Proteasome subunit beta (psmB), Haloferax volcanii

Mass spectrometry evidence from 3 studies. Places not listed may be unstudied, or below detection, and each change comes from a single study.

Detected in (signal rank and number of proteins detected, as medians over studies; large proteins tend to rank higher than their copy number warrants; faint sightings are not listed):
• cultured cells [no. 140 of 2100 (2 studies, 64 to 210)]

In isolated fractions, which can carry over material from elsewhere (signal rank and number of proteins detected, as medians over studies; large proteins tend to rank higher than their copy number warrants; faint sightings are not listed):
• cultured cells, soluble fraction [no. 170 of 2200 (1 study)]
• cultured cells, membranes [no. 280 of 2200 (1 study)]